## Mus musculus 2-(3-amino-3-carboxypropyl)histidine synthase subunit 2 (Dph2)

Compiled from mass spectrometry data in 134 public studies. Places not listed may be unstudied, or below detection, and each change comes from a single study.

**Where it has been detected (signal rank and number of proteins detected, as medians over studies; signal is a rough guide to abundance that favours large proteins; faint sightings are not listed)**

• primary neurons: no. 790 of 9200 (1 study)
• E0771 cells: no. 800 of 6000 (1 study)
• NIH-3T3 cells: no. 2400 of 5700 (5 studies, 1700 to 3700)
• Pfa1 cells: no. 2100 of 4100 (1 study)
• neuroblastoma tumor: no. 3100 of 8200 (2 studies, 2300 to 4000)
• mini-oocytes: no. 2800 of 6000 (1 study)
• Hepa 1-6 cells: no. 2900 of 6100 (2 studies, 2000 to 3700)
• heart: no. 2500 of 4600 (2 studies, 2300 to 2600)
• immortalized bone marrow-derived macrophages: no. 3000 of 6300 (1 study)
• mast cells: no. 3000 of 6600 (1 study)
• BMA3.1A7 cells: no. 2900 of 5500 (1 study)
• naive CD4+ T cells: no. 2700 of 4500 (1 study)
• muscle stem cells: no. 3300 of 6900 (1 study)
• cortical neurons (Mus musculus with West Nile virus): no. 2800 of 4800 (1 study)
• cortical neurons: no. 2800 of 4900 (1 study)
• brown adipose tissue: no. 3600 of 7900 (1 study)
• activated B cells: no. 3700 of 7800 (2 studies, 3200 to 4200)
• CD8+ T cells: no. 3600 of 7100 (7 studies, 2200 to 4500)
• immortalized macrophages: no. 3000 of 4900 (1 study)
• sciatic nerve: no. 3500 of 6700 (2 studies, 2700 to 4400)
• blood progenitor cells: no. 4000 of 8300 (1 study)
• testis: no. 4300 of 9500 (2 studies, 2800 to 5800)
• B cells: no. 3800 of 7000 (2 studies, 3700 to 3800)
• visceral adipose tissue: no. 4200 of 8700 (1 study)
• BV-2 cells: no. 3600 of 6200 (3 studies, 3200 to 4300)
• embryonic fibroblasts: no. 3800 of 6800 (11 studies, middle half 2700 to 4200)
• primary myoblasts: no. 3600 of 6000 (1 study)
• retinal progenitor cells: no. 3200 of 4700 (1 study)
• fibroblasts: no. 3200 of 4800 (1 study)
• anterior presomitic mesoderm: no. 4000 of 7500 (1 study)
• pancreatic cancer organoids: no. 3400 of 5100 (1 study)
• subcutaneous adipose tissue: no. 4400 of 8700 (1 study)
• hepatoma cells: no. 4400 of 8600 (1 study)
• embryonic cerebral cortex: no. 3500 of 5300 (1 study)
• CGR8 cells: no. 3700 of 6000 (1 study)
• pancreatic cancer cells: no. 4000 of 7100 (1 study)
• striatum: no. 4500 of 8800 (1 study)
• LM3 cells: no. 3600 of 5800 (1 study)
• somites: no. 4100 of 7500 (1 study)
• Th2 cells: no. 4100 of 7200 (2 studies, 3900 to 4200)
• B16-F10 cells: no. 4100 of 7400 (1 study)
• cytotoxic T cells: no. 4000 of 6800 (3 studies, 3300 to 4100)
• Ba/F3 cells: no. 3600 of 5700 (1 study)
• IMG microglial cells: no. 4300 of 7700 (2 studies, 3600 to 5000)
• embryonic stem cells: no. 4100 of 6800 (8 studies, middle half 2800 to 4500)
• posterior presomitic mesoderm: no. 4300 of 7400 (1 study)
• RAW264.7 cells: no. 4000 of 6200 (1 study)
• colon epithelial cells: no. 4000 of 6200 (2 studies, 2700 to 5300)
• round spermatids: no. 4300 of 7000 (1 study)
• head: no. 3900 of 5800 (1 study)
• spermatocytes: no. 4300 of 7000 (1 study)
• hippocampus: no. 4400 of 7000 (4 studies, 2600 to 5100)
• small intestine: no. 4300 of 6900 (1 study)
• lung: no. 4000 of 5800 (1 study)
• CD4+ T cells: no. 4400 of 6900 (2 studies, 3700 to 5200)
• spermatogonia: no. 4600 of 7300 (1 study)
• hematopoietic progenitor cells: no. 4400 of 6600 (1 study)
• ovary: no. 4800 of 7900 (1 study)
• pluripotent stem cells: no. 4500 of 7000 (1 study)
• T cells: no. 4700 of 7400 (1 study)
• cerebellum: no. 4600 of 6900 (1 study)
• N9 microglia: no. 4400 of 6300 (1 study)
• kidney: no. 5100 of 8600 (2 studies, 4400 to 5900)
• hippocampal neurons: no. 4700 of 7300 (2 studies, 4200 to 5300)
• brain: no. 4900 of 7600 (7 studies, 2500 to 5600)
• bone marrow-derived macrophages: no. 5000 of 8000 (2 studies, 4900 to 5000)
• thalamus: no. 5200 of 8800 (1 study)
• thymus: no. 5100 of 8000 (1 study)
• pancreas: no. 5000 of 7400 (2 studies, 4800 to 5100)
• liver: no. 5200 of 7900 (7 studies, 4300 to 6000)
• cerebral cortex: no. 5000 of 7200 (3 studies, 3900 to 5100)
• colon: no. 5800 of 9400 (2 studies, 5300 to 6400)
• spleen: no. 5500 of 8300 (3 studies, 4800 to 6300)
• pancreatic islets: no. 5700 of 8500 (2 studies, 5600 to 5700)

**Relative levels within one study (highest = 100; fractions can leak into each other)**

• sciatic nerve 100, paw skin 78, dorsal spinal cord 23, dorsal root ganglion 23
• fractions of neural stem cells: cytosol 100, whole 59, nucleus 18

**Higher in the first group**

• primary B cells from mouse lymph nodes, activated in culture; LPS + IL-4 stimulation vs naive: 2.2-fold (n=3)
• primary B cells from mouse lymph nodes; activated vs naive: 2.2-fold (n=3)
• CD19+ B cells sorted from lymph nodes of adult C57BL/6 mice; LPS and IL-4 (24 h) vs naive: 1.9-fold (n=3)
• B cells purified from lymph nodes of adult C57BL/6 mice; anti-IgM + anti-CD40 (40 h) vs naive: 2-fold (n=3)
• B cells purified from lymph nodes of adult C57BL/6 mice; anti-IgM + anti-CD40 + IL-4 (40 h) vs naive: 1.8-fold (n=3)
• B cells purified from lymph nodes of adult C57BL/6 mice; anti-IgM + IL-4 (40 h) vs naive: 1.5-fold (n=3)
• sorted CD45-intermediate B220-intermediate IgM-negative pro- and pre-B cell precursors from bone marrow of mice; leukemia with heterozygous mutant IL7R vs control pro/pre-B cells: 1.7-fold (n=3)
• CD8 T cells from spleen of mice; Ant2 knockout vs wild type: 2.2-fold (n=5)

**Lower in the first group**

• splenic follicular B cells from mice, sorted and activated in culture with anti-IgM and IL-4 for 24 h; Myc knockout vs control: 1.6-fold (n=3)
• primary B cells from mouse lymph nodes, activated in culture; rapamycin vs no rapamycin, both with anti-IgM + anti-CD40 + IL-4: 1.5-fold (n=3)
• mouse embryonic fibroblasts and early iPSC colonies during reprogramming with Yamanaka factors; CYLD-deficient vs wild-type, day 3 of reprogramming: 1.8-fold (n=3)
• mouse E14Tg2a embryonic stem cells; 2iL to serum/LIF for 3 days vs 2iL: quantified only in 2iL ground state (n=3)
• heart tissue of mice; heterozygous Chchd10 mutant knock-in vs wild type: 1.7-fold (n=4)

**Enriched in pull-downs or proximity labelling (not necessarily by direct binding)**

• acyl-biotin exchange pull-downs from immortalized mouse bone marrow-derived macrophages; hydroxylamine-treated vs no-hydroxylamine control, untreated cells: 2.5-fold (n=3)

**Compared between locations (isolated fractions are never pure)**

• Mus musculus membranes; lung vs liver: quantified only in Liver untreated (n=3)
• mouse neural stem cells; nucleus vs whole cell input: 3.4-fold lower (n=4)
• mouse neural stem cells; nucleus vs cytosol: 5.7-fold lower (n=4)

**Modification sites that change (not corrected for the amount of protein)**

• S188 phosphorylation (Q9CR25): ULK1/ULK2 double knockout mouse embryonic fibroblasts; HBSS starvation (1 h) vs fed DMEM, in ULK1-re-expressing cells: 1.9-fold higher (n=5)
• S188 phosphorylation (UID22496): mouse IB10 embryonic stem cells; 0.1 Gy X-rays vs unirradiated, 0.5 h after irradiation: 1.7-fold higher (n=6)
• S188 phosphorylation (Q9CR25): liver of mice; long-acting glucagon analogue vs vehicle, chow diet: 1.8-fold higher (n=4)
• S191 phosphorylation (Q9CR25): mouse Ba/F3 pro-B cells expressing JAK2; ruxolitinib and EPO vs EPO alone, wild-type JAK2: 2.6-fold higher (n=4)